== Trypanosoma brucei nucleolar protein 56 (Tb927.8.3750) ==

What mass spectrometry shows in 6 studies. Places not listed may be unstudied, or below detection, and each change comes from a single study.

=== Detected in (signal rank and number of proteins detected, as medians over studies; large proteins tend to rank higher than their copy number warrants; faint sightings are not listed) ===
cultured cells	rank 360 of 3700 (4 studies, 190 to 420)
bloodstream form	rank 400 of 3900 (1 study)

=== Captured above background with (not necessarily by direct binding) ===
eYFP-MVP1 pull-down vs untagged parental control, Triton X-100 low salt [anti-GFP pull-downs from procyclic-form Trypanosoma brucei brucei cells]: quantified only in eYFP-MVP1 (n=3)